Rgs12 Regulator of G-protein signaling 12 in Mus musculus

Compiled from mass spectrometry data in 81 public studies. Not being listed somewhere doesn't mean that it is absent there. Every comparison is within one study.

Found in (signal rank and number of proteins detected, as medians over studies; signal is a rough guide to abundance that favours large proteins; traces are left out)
posterior presomitic mesoderm; rank 800 of 7400 (1 study)
anterior presomitic mesoderm; rank 1000 of 7500 (1 study)
somites; rank 1300 of 7500 (1 study)
mast cells; rank 2000 of 6600 (1 study)
primary myoblasts; rank 2100 of 6000 (1 study)
T-cell blasts; rank 1800 of 4100 (1 study)
primary neurons; rank 3000 of 9200 (1 study)
lineage-negative bone marrow cells; rank 2100 of 4000 (1 study)
cortex; rank 2800 of 6700 (1 study)
striatum; rank 3100 of 7700 (2 studies, 2400 to 3800)
hippocampus; rank 3100 of 5800 (15 studies, middle half 2400 to 3500)
embryo head; rank 3500 of 7400 (1 study)
brain endothelial cells; rank 3300 of 6400 (2 studies, 2600 to 4000)
iKras PDAC cells; rank 3000 of 5100 (1 study)
cortical neurons; rank 3400 of 6700 (2 studies, 3200 to 3600)
hippocampal neurons; rank 3800 of 8000 (1 study)
nucleus accumbens; rank 3100 of 5400 (1 study)
dentate gyrus; rank 3100 of 4700 (1 study)
cerebral cortex; rank 3700 of 6900 (6 studies, 1900 to 4600)
podocytes; rank 3900 of 7400 (1 study)
prefrontal cortex; rank 3600 of 6300 (2 studies, 3300 to 3800)
brain; rank 3700 of 6300 (18 studies, middle half 3100 to 4000)
MH22a cells; rank 3800 of 6300 (1 study)
forebrain; rank 4300 of 7600 (1 study)
B16-F10 cells; rank 4200 of 7400 (1 study)
lung; rank 4500 of 7900 (5 studies, 2700 to 5000)
C2C12 cells; rank 4400 of 7200 (1 study)
embryonic fibroblasts; rank 4300 of 6900 (2 studies, 2600 to 6100)
muscle stem cells; rank 4400 of 6900 (1 study)
thymus; rank 4800 of 8000 (1 study)

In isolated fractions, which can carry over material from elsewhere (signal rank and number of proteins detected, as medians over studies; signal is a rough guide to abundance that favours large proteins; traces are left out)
cerebral cortex, synaptoneurosomes; rank 2000 of 8600 (1 study)

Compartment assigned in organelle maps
plasma membrane (UniProt gives nucleus and cytoplasm); cortical neurons

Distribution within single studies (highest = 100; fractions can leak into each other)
kidney 100, liver 56, brain 19
frontal cortex 100, olfactory bulb 98, hippocampus 86, septum 43, down to cerebellum 28

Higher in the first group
C2C12 mouse myotubes; T-cadherin siRNA vs control siRNA: 1.8× (n=4)
hippocampus of adult mice; type 2 diabetes (DMSO vehicle) vs healthy control: 2× (n=4)
sorted male germ cells from mouse testis; round spermatids vs late diplotene spermatocytes: 2.8× (n=3)
back skin of adult mice; imiquimod with vehicle gel vs vehicle gel only: 1.8× (n=6)
sorted male germ cells from mouse testis; zygotene vs leptotene spermatocytes: 3.4× (n=3)
sorted male germ cells from mouse testis; early pachytene vs zygotene spermatocytes: 2.4× (n=3)

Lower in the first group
cytoplasmic fraction of bone marrow cells from INR leukemic mice co-cultured with bone marrow endothelial cells; Compound 27 Elovl1 inhibitor (5 days) vs vehicle: 1.5× (n=3)
cultured primary mouse mast cells; IgE, IL-4 and IL-33 vs untreated: 1.6× (n=4)
sorted male germ cells from mouse testis; early diplotene vs late pachytene spermatocytes: 13× (n=3)
spleen of C57BL/6J mice; 4 weeks vs 1 week of age: 1.8× (n=10)
spleen of C57BL/6J mice; 8 weeks vs 4 weeks of age: 1.8× (n=10)

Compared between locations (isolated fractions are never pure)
extracellular vesicles from mouse 4T1 breast cancer cells; MoVes vs small EVs: 1.7× lower (n=3)
Mus musculus; isolated brain endothelial cells vs full brain tissue: 2.4× higher (n=4)
Mus musculus; cerebellum vs frontal cortex: 3.6× lower (n=8)
Mus musculus; kidney vs brain: 5.1× higher (n=2)
Mus musculus; liver vs brain: 2.9× higher (n=2)
Mus musculus T-cell blasts; exosomes vs parental cell lysate: 2.2× lower (n=3)

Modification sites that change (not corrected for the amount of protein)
S1130 phosphorylation (Q8CGE9): hippocampus of adult male C57BL/6N mice; pilocarpine-induced status epilepticus vs mock treatment, both 24 h after, diazepam given to both: 1.4× lower (n=4)
S1170 phosphorylation (Q8CGE9): cortex of 4-6 week-old mice; TrkC D240A;D242A knock-in vs wild type: 1.5× higher (n=4)
S1170 phosphorylation (Q8CGE9): hippocampus of 4-week-old mice; TrkC D240A;D242A knock-in vs wild type: 1.3× higher (n=4)
S169 phosphorylation (Q8CGE9): Erk1-knockout, Erk2-null mouse embryonic stem cells expressing analogue-sensitive Erk2 Q103A and inducible cRAF-ErT2; 4OHT induction of cRAF-ErT2 (2 h) vs non-induced, both with DMSO: 1.7× higher (n=3)
S171 phosphorylation (Q8CGE9): mouse Ba/F3 pro-B cells expressing JAK2 V617F; Ybx1 shRNA knockdown vs non-targeting shRNA: 1.7× lower (n=4)
S171 phosphorylation (Q8CGE9): ULK1/ULK2 double knockout mouse embryonic fibroblasts; HBSS starvation (1 h) vs fed DMEM, in ULK1-re-expressing cells: 1.6× lower (n=5)
S171 phosphorylation (Q8CGE9): mouse NMuMG mammary epithelial cells stably expressing the indicated construct; Fgfr2 lacking exon 18 overexpression vs GFP: 2.2× higher (n=4)
S661 and/or S671 phosphorylation (Q8CGE9): mouse Ba/F3 pro-B cells expressing JAK2; ruxolitinib and EPO vs EPO alone, wild-type JAK2: 2.2× higher (n=4)
S859 phosphorylation (Q8CGE9): cortex of 4-6 week-old mice; TrkC D240A;D242A knock-in vs wild type: 2× lower (n=4)
S879 phosphorylation (Q8CGE9): mouse embryonic stem cells (E14TG2a) differentiated towards epiblast-like cells; 72 h of epiblast-like cell induction vs untreated: quantified only in 72 h (n=4)